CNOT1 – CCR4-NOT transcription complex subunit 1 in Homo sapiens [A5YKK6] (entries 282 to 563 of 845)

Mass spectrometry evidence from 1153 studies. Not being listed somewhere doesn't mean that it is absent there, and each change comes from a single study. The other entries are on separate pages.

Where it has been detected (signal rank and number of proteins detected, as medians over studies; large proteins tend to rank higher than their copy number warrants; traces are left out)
* SK-N-BE(2) cells (Homo sapiens with Human alphaherpesvirus 3)	no. 1200 of 5600 (1 study)
* WM239A cells	no. 1400 of 7200 (1 study)
* pancreatic duct-like organoids	no. 1200 of 5200 (2 studies, 1100 to 1300)
* MV4-11 cells	no. 1300 of 6300 (6 studies, 730 to 2300)
* HCT116 cells	no. 1200 of 5100 (34 studies, middle half 860 to 1500)
* RD cells	no. 1500 of 7700 (2 studies, 1400 to 1500)
* MOLT-16 cells	no. 960 of 3400 (1 study)
* induced regulatory T cells	no. 980 of 3500 (1 study)
* NCM460 cells	no. 610 of 1300 (1 study)
* cerebral organoids	no. 1200 of 5400 (7 studies, 310 to 1400)
* foreskin fibroblasts	no. 1200 of 5100 (2 studies, 870 to 1500)
* hTERT RPE-1 cells	no. 1400 of 7100 (3 studies, 360 to 1900)
* U937 cells	no. 1200 of 5400 (6 studies, 240 to 2500)
* HEK293 cells	no. 1300 of 5900 (48 studies, middle half 830 to 1700)
* MIA PaCa-2 cells	no. 1300 of 6100 (9 studies, middle half 870 to 2500)
* intestine	no. 860 of 2600 (1 study)
* BT-20 cells	no. 1300 of 6000 (2 studies, 520 to 2100)
* K562 cells	no. 1300 of 5900 (23 studies, middle half 650 to 1700)
* kidney tubulointerstitium	no. 1400 of 6800 (1 study)
* HT-29 cells	no. 1400 of 7100 (6 studies, 540 to 2100)
* ovarian tumor	no. 1500 of 7300 (3 studies, 1100 to 2400)
* bladder cancer cell lines	no. 1200 of 4900 (1 study)
* MD55A3 cells	no. 1500 of 7700 (1 study)
* colorectal cancer organoids	no. 1400 of 6200 (3 studies, 490 to 1400)
* KURAMOCHI cells	no. 1200 of 5100 (1 study)
* iPSC-derived myoblasts	no. 1300 of 5700 (1 study)
* cortical plate	no. 880 of 2600 (1 study)
* ovarian carcinoma	no. 1200 of 4400 (1 study)
* HEK293T cells (Homo sapiens with Severe acute respiratory syndrome coronavirus 2)	no. 1300 of 5200 (1 study)
* Huh1 cells	no. 1300 of 5900 (2 studies, 280 to 2400)
* OVCAR-8 cells	no. 1400 of 6000 (3 studies, 430 to 1600)
* U2OS cells	no. 1200 of 5000 (19 studies, middle half 860 to 1600)
* LNCaP cells	no. 1400 of 6100 (6 studies, 330 to 2300)
* NT2 cells	no. 1400 of 6100 (2 studies)
* iPSC-derived cardioids	no. 1200 of 4600 (1 study)
* MelJuSo cells	no. 1200 of 5000 (2 studies, 1100 to 1400)
* ALL-SIL cells	no. 1000 of 3300 (1 study)
* metastatic tumor	no. 800 of 2100 (1 study)
* MDA-MB-231 cells	no. 1200 of 4900 (31 studies, middle half 860 to 1800)
* UPMM2 cells	no. 970 of 3000 (1 study)
* pluripotent stem cell-derived neurons	no. 1100 of 4100 (1 study)
* SK-OV-3 cells	no. 1200 of 4400 (4 studies, 870 to 2600)
* neural stem cells	no. 1700 of 8400 (2 studies, 1300 to 2000)
* A549 cells (Homo sapiens with Severe acute respiratory syndrome coronavirus 2)	no. 1200 of 4100 (4 studies, 900 to 2000)
* esophagus	no. 1200 of 4600 (4 studies, 790 to 1800)
* hepatic stellate cells	no. 1400 of 6400 (1 study)
* ventricular zone	no. 920 of 2600 (1 study)
* HSB-2 cells	no. 1000 of 3300 (1 study)
* MFM223 and MDA-MB-231 cells	no. 1500 of 6900 (1 study)
* HEK293T cells (Homo sapiens with Human immunodeficiency virus 2)	no. 540 of 890 (1 study)
* CHME3 cells	no. 1100 of 3800 (1 study)
* pericytes (Homo sapiens with Human immunodeficiency virus 1 with Severe acute respiratory syndrome coronavirus 2)	no. 1500 of 6500 (1 study)
* liver spheroids	no. 1400 of 5900 (1 study)
* NCI-H660 cells	no. 1800 of 9500 (1 study)
* BLM cells	no. 1600 of 7700 (1 study)
* Ishikawa cells	no. 1400 of 5400 (2 studies, 630 to 2100)
* valve interstitial cells	no. 1600 of 7600 (1 study)
* glioma stem cells	no. 1600 of 7000 (3 studies, 1200 to 5100)
* mesenchymal stem cells	no. 1500 of 6300 (3 studies, 400 to 2000)
* CD4+ T cells	no. 1700 of 7700 (3 studies, 1400 to 2000)
* PL45 cells	no. 940 of 2500 (1 study)
* brain microvascular endothelial cells	no. 1300 of 4900 (5 studies, 950 to 2000)
* Ramos cells	no. 1400 of 5400 (4 studies, 660 to 1600)
* MNT-1 cells	no. 1400 of 5800 (2 studies, 850 to 2000)
* low-density neutrophils	no. 1100 of 3200 (1 study)
* midbrain organoids	no. 1500 of 6300 (1 study)
* SCC61 cells	no. 1100 of 3300 (1 study)
* peripheral blood leukocytes	no. 1200 of 4100 (1 study)
* ACH-3P cells	no. 970 of 2600 (1 study)
* SK-MEL-147 cells	no. 1700 of 8000 (1 study)
* iPSC-derived podocytes	no. 1100 of 3400 (1 study)
* 22Rv1 cells	no. 1400 of 5100 (8 studies, middle half 940 to 1700)
* THP-1 cells	no. 1300 of 4400 (19 studies, middle half 940 to 1600)
* OV81.2 cells	no. 1600 of 7200 (1 study)
* HBLAK cells	no. 960 of 2400 (1 study)
* PEER cells	no. 1100 of 3400 (1 study)
* SW620 cells	no. 1600 of 6700 (4 studies, 870 to 2000)
* N/TERT keratinocytes	no. 1300 of 4700 (1 study)
* NCI-H1650 cells	no. 1100 of 3300 (1 study)
* HPNE cells	no. 1400 of 4900 (1 study)
* hepatocyte spheroids	no. 1100 of 3200 (1 study)
* pancreatic tumor	no. 1800 of 8200 (2 studies, 1300 to 2300)
* HBEC3-KT cells	no. 1400 of 4600 (1 study)
* intestinal epithelial cell monolayers	no. 1500 of 5500 (1 study)
* synovial fibroblasts	no. 1600 of 6000 (1 study)
* JSQ-3 cells	no. 1100 of 3300 (1 study)
* pancreatic islets	no. 1500 of 5800 (2 studies, 1100 to 2000)
* colon cancer cells	no. 1600 of 6100 (1 study)
* glioblastoma stem cells	no. 1200 of 3400 (1 study)
* KMS-34 cells	no. 1400 of 4700 (1 study)
* pericytes (Homo sapiens with Severe acute respiratory syndrome coronavirus 2)	no. 1600 of 6500 (1 study)
* SW480 cells	no. 1700 of 6700 (8 studies, middle half 1200 to 2200)
* prostate cancer cells	no. 1900 of 8400 (2 studies, 1600 to 2100)
* MOLM-13 cells	no. 1400 of 4800 (4 studies, 890 to 1800)
* NCI-H23 cells	no. 1500 of 5400 (2 studies, 1300 to 1700)
* LX-2 cells	no. 1700 of 7300 (2 studies, 1300 to 2200)
* LUHMES cells	no. 1400 of 4700 (2 studies, 1300 to 1500)
* HEK293A cells	no. 1400 of 4400 (1 study)
* SK-N-BE(2) cells	no. 1700 of 6600 (2 studies, 1200 to 2100)
* ERα-CALUX cells	no. 1400 of 4700 (1 study)
* H460 cells	no. 1700 of 6500 (1 study)
* T24 cells	no. 1600 of 5700 (3 studies, 270 to 1600)
* N/TERT-1 keratinocytes	no. 1700 of 6900 (1 study)
* neural stem cell spheroids	no. 1100 of 2600 (1 study)
* neural progenitor cells	no. 1700 of 6500 (4 studies, 830 to 2100)
* OPM-2 cells	no. 1900 of 8100 (1 study)
* kidney cortex	no. 1600 of 6200 (1 study)
* HEK293 Flp-In cells	no. 1900 of 8400 (1 study)
* 143B cells	no. 1400 of 4500 (1 study)
* glioblastoma cells	no. 1700 of 6400 (5 studies, 280 to 2200)
* Huh7 cells	no. 1800 of 7200 (11 studies, middle half 900 to 2400)
* 2102Ep cells	no. 1200 of 3200 (1 study)
* DLD-1 cells	no. 1400 of 4200 (8 studies, middle half 1200 to 1400)
* BJ fibroblasts	no. 1000 of 2500 (1 study)
* NBL-S cells	no. 1300 of 3900 (1 study)
* MM.1S cells	no. 1600 of 5600 (8 studies, middle half 1100 to 2100)
* HUVEC	no. 1700 of 6500 (5 studies, 870 to 2500)
* Expi293F cells	no. 1200 of 3400 (1 study)
* OKF6/TERT1 cells	no. 1400 of 4100 (1 study)
* MCF-7 cells	no. 1400 of 4700 (29 studies, middle half 850 to 1900)
* iPSC-derived cardiomyocytes	no. 1700 of 6200 (5 studies, 1300 to 3400)
* iPSC-derived cardiomyocyte differentiation culture	no. 1400 of 4400 (1 study)
* iPSC-derived astrocytes	no. 1800 of 6800 (4 studies, 1500 to 1900)
* bile duct	no. 1400 of 4600 (1 study)
* pancreatic tumor epithelium	no. 1200 of 3200 (1 study)
* trophoblast stem cells	no. 1500 of 5200 (2 studies, 970 to 2100)
* skeletal muscle fibers	no. 1100 of 2800 (2 studies, 1100 to 1200)
* LGG275 astrocytoma cells	no. 1600 of 5300 (1 study)
* NCI-H1975 cells	no. 1600 of 5500 (2 studies, 1400 to 1800)
* prostate cancer organoids	no. 1800 of 7100 (1 study)
* EGI-1 cells	no. 1700 of 5800 (1 study)
* acute myeloid leukemia cells	no. 1400 of 4300 (1 study)
* ACHN cells	no. 1300 of 3400 (1 study)
* LP-1 cells	no. 2000 of 8100 (1 study)
* lung	no. 1600 of 5300 (6 studies, 620 to 2700)
* white matter	no. 1600 of 5200 (2 studies, 930 to 2200)
* intrahepatic cholangiocarcinoma cell lines	no. 1100 of 2700 (1 study)
* Tig120 fibroblasts	no. 1300 of 3500 (1 study)
* MEG-01 cells	no. 1900 of 7300 (2 studies, 1800 to 1900)
* melanoma	no. 1900 of 7300 (3 studies, 1000 to 3200)
* T47D cells	no. 1400 of 4300 (8 studies, middle half 370 to 2200)
* MCF10A cells	no. 1700 of 6000 (8 studies, middle half 1300 to 1900)
* articular chondrocytes	no. 1900 of 7200 (1 study)
* WPMY-1 cells	no. 1200 of 3100 (1 study)
* iPSC-derived dopaminergic neurons	no. 2100 of 8800 (1 study)
* RPMI-8226 cells	no. 1700 of 6200 (2 studies, 1700 to 1800)
* CD4+ CAR-T cells	no. 1600 of 5100 (1 study)
* BE(2)-C cells	no. 1600 of 5400 (2 studies, 1200 to 2100)
* THP-1 macrophages	no. 1500 of 4800 (9 studies, middle half 640 to 1700)
* dermal lymphatic endothelial cells	no. 1500 of 4600 (1 study)
* bone marrow leukemic blasts	no. 1000 of 2200 (1 study)
* skin tumor	no. 1800 of 6500 (1 study)
* KM12SM cells	no. 1800 of 6700 (1 study)
* MKN cells	no. 1100 of 2200 (1 study)
* KM12C cells	no. 1800 of 6800 (1 study)
* MDA-MB-435 cells	no. 1000 of 2000 (1 study)
* astrocytes	no. 1400 of 4000 (3 studies, 940 to 2000)
* A431 cells	no. 2000 of 7900 (3 studies, 1700 to 2200)
* macrophages	no. 1400 of 3600 (2 studies, 1100 to 1600)
* HepAD38 cells	no. 1500 of 4400 (1 study)
* SQ20B cells	no. 1300 of 3200 (1 study)
* OVCAR-3 cells	no. 2100 of 8700 (2 studies, 1600 to 2700)
* HMC3 cells	no. 2000 of 8100 (2 studies, 1300 to 2800)
* pelvis bone marrow	no. 1700 of 5500 (1 study)
* HK-2 cells (Homo sapiens with Severe acute respiratory syndrome coronavirus 2)	no. 1500 of 4300 (1 study)
* H1299 cells	no. 2000 of 7300 (3 studies, 1500 to 2400)
* umbilical vein endothelial cells	no. 1700 of 5600 (4 studies, 1100 to 2700)
* SK-HEP-1 cells	no. 1400 of 3600 (1 study)
* dentate gyrus	no. 1600 of 4900 (1 study)
* neuroblastoma cells	no. 1400 of 3800 (1 study)
* QH cells	no. 1400 of 3500 (1 study)
* brain endothelial cells	no. 2100 of 8500 (1 study)
* HFE cells	no. 940 of 1700 (1 study)
* JHOC-5 cells	no. 1900 of 6900 (2 studies, 1100 to 2800)
* LS174T cells	no. 1600 of 4700 (2 studies, 1300 to 1900)
* oocytes	no. 1000 of 1900 (1 study)
* AMO-1 cells	no. 1700 of 5300 (1 study)
* B cells	no. 1300 of 2900 (3 studies, 320 to 1500)
* NCI-H292 cells	no. 1100 of 2000 (1 study)
* HFF-1 cells	no. 1600 of 4700 (4 studies, 1100 to 1900)
* SW48 cells	no. 1400 of 3400 (1 study)
* breast	no. 1900 of 6600 (2 studies, 1200 to 2600)
* granulosa cells	no. 1700 of 5200 (2 studies, 1400 to 2000)
* CD8+ CAR-T cells	no. 1900 of 6400 (1 study)
* HepG2 cells	no. 1800 of 5800 (21 studies, middle half 1400 to 2400)
* trophectoderm stem cells	no. 1300 of 3000 (1 study)
* head and neck squamous cell carcinoma tumor	no. 2300 of 9200 (1 study)
* HPAC cells	no. 1200 of 2400 (3 studies, 430 to 1300)
* fibroblasts	no. 1800 of 5700 (6 studies, 460 to 3100)
* breast tumor	no. 1600 of 4400 (6 studies, 650 to 2300)
* brain	no. 1800 of 5700 (2 studies, 1700 to 1900)
* RPTEC/TERT1 cells	no. 1400 of 3300 (2 studies, 1300 to 1500)
* pluripotent stem cells	no. 1800 of 5600 (1 study)
* HFF cells infected with parasites (Toxoplasma gondii with Homo sapiens)	no. 1500 of 4000 (1 study)
* lung endothelial cells	no. 2200 of 8500 (1 study)
* blood platelets	no. 1500 of 3700 (2 studies, 960 to 2000)
* skin-derived mast cells	no. 1600 of 4100 (1 study)
* colorectal tumor	no. 1700 of 5100 (4 studies, 1500 to 2900)
* Caki-2 cells	no. 1400 of 3300 (1 study)
* C1R cells	no. 1200 of 2200 (1 study)
* kidney endothelial cells	no. 2300 of 8500 (1 study)
* Capan-2 cells	no. 1500 of 3600 (2 studies, 1400 to 1500)
* T cells	no. 1500 of 3900 (6 studies, 1000 to 1800)
* CA1 region of hippocampus	no. 1800 of 5300 (1 study)
* monocyte-derived mature dendritic cells	no. 1600 of 3900 (1 study)
* AC16 cells (Homo sapiens with Severe acute respiratory syndrome coronavirus 2)	no. 1700 of 4400 (1 study)
* OMM2.3 cells	no. 1400 of 3300 (1 study)
* HPAF-II cells	no. 1600 of 3800 (2 studies, 1300 to 1800)
* NCI-H838 cells	no. 1400 of 3100 (1 study)
* HD-MB03 cells	no. 1700 of 4300 (2 studies, 1600 to 1700)
* soleus muscle	no. 1900 of 5800 (1 study)
* liver endothelial cells	no. 2300 of 8400 (1 study)
* DAOY cells	no. 1900 of 5900 (2 studies, 1600 to 2200)
* PC-3 and PC-3M cells	no. 1300 of 2600 (1 study)
* MUTZ-3 cells	no. 1600 of 4200 (1 study)
* pancreas	no. 1700 of 4500 (5 studies, 1600 to 2300)
* monocyte-derived mature dendritic cells (Homo sapiens with Human alphaherpesvirus 1)	no. 1600 of 3900 (1 study)
* NUGC cells	no. 1200 of 2200 (1 study)
* dermal fibroblasts	no. 1900 of 5700 (8 studies, middle half 1800 to 2000)
* LPS141 cells	no. 2100 of 6600 (1 study)
* bronchial epithelial cells	no. 1900 of 5500 (1 study)
* hippocampal graft (Homo sapiens with Mus musculus)	no. 2200 of 7600 (1 study)
* Panc-1 cells	no. 2000 of 6200 (6 studies, 710 to 3000)
* Caki-1 cells	no. 1300 of 2800 (2 studies, 1300 to 1400)
* AML cells	no. 2000 of 5800 (4 studies, 170 to 2100)
* blood outgrowth endothelial cells	no. 2400 of 8300 (1 study)
* cardiac endothelial cells	no. 2400 of 8400 (1 study)
* H4 neuroglioma cells	no. 1500 of 3500 (1 study)
* gingival fibroblasts (Homo sapiens with Human alphaherpesvirus 1)	no. 1900 of 5200 (1 study)
* metastatic pancreatic ductal adenocarcinoma tumor	no. 2200 of 7000 (1 study)
* bronchial epithelial cells (Homo sapiens with Severe acute respiratory syndrome coronavirus 2)	no. 1900 of 5400 (1 study)
* monocytes (Homo sapiens with Zika virus)	no. 1400 of 2800 (1 study)
* bronchial epithelial cells (Homo sapiens with Severe acute respiratory syndrome-related coronavirus)	no. 1900 of 5400 (1 study)
* CD3+ T cells	no. 1500 of 3100 (1 study)
* kidney tubules	no. 1800 of 5000 (1 study)
* hematopoietic stem cells	no. 1500 of 3500 (1 study)
* platelets	no. 1600 of 3500 (4 studies, 1200 to 2300)
* HT-1080 cells	no. 1900 of 5000 (5 studies, 560 to 2700)
* colon	no. 1800 of 4400 (6 studies, 1500 to 2800)
* lung tumor	no. 1800 of 4700 (5 studies, 730 to 4000)
* Purkinje cells	no. 1500 of 3400 (1 study)
* ReN-derived astrocytes	no. 1300 of 2300 (1 study)
* adrenal gland	no. 2100 of 6300 (3 studies, 1400 to 2500)
* U251 cells	no. 2000 of 5400 (3 studies, 1300 to 2200)
* telencephalic organoids	no. 2100 of 5900 (1 study)
* pelvis	no. 2000 of 5400 (1 study)
* IMR-90 cells	no. 2300 of 7500 (1 study)
* proximal tubular epithelial cells	no. 2100 of 6400 (1 study)
* aortic endothelial cells	no. 2100 of 6100 (2 studies, 2000 to 2200)
* chronic lymphocytic leukemia cells	no. 1700 of 3800 (3 studies, 1400 to 2400)
* podocytes	no. 1400 of 2700 (2 studies)
* hCMEC/D3 cells	no. 2000 of 5500 (2 studies, 1200 to 2900)
* THP-1 cells (Homo sapiens with Mycobacterium marinum)	no. 1500 of 3100 (1 study)
* subcutaneous adipose tissue	no. 1300 of 2200 (1 study)
* colon goblet cells	no. 2300 of 6800 (1 study)
* BT40 cells	no. 1900 of 4600 (1 study)
* kidney organoids	no. 1700 of 3800 (2 studies, 1400 to 2000)
* skin	no. 1700 of 3700 (7 studies, 1200 to 2500)
* SK-N-SH cells (Homo sapiens with Severe acute respiratory syndrome coronavirus 2)	no. 1900 of 4600 (1 study)
* skeletal muscle myotubes	no. 1600 of 3400 (2 studies, 1200 to 2100)
* cholangiocytes	no. 2400 of 7500 (1 study)
* OV231 cells	no. 2400 of 7200 (1 study)
* liver	no. 1900 of 4800 (12 studies, middle half 1800 to 2300)
* intestinal organoid monolayers (Homo sapiens with microbial community)	no. 2200 of 6300 (1 study)
* neurons	no. 2100 of 5800 (1 study)
* iPSC-derived macrophages	no. 2400 of 7200 (2 studies, 2000 to 2800)
* monocytes	no. 1500 of 2900 (4 studies, 1400 to 2000)
* HK-2 cells	no. 1900 of 4600 (2 studies, 1200 to 2600)
* double-positive cells	no. 2200 of 5800 (1 study)
* SK-MEL-239 cells	no. 2000 of 4700 (1 study)
* HEL cells	no. 2100 of 5500 (1 study)
* urine	no. 1400 of 2300 (1 study)
* SUIT-2 cells	no. 1400 of 2300 (2 studies)
* meibomian gland carcinoma cells	no. 1800 of 3800 (1 study)
* bone marrow mesenchymal stromal cells	no. 2000 of 4800 (2 studies, 1500 to 2500)
* interventricular septum	no. 2100 of 5400 (1 study)
* thyroid gland	no. 1900 of 4100 (2 studies, 1400 to 2300)
* liver metastasis	no. 2400 of 7000 (1 study)
* mobilized peripheral blood CD34+ cells	no. 2600 of 8300 (1 study)
* ECRF24 cells	no. 1700 of 3300 (1 study)
* vertebra bone marrow	no. 2100 of 5400 (1 study)
* skull	no. 1900 of 4200 (2 studies, 1400 to 2400)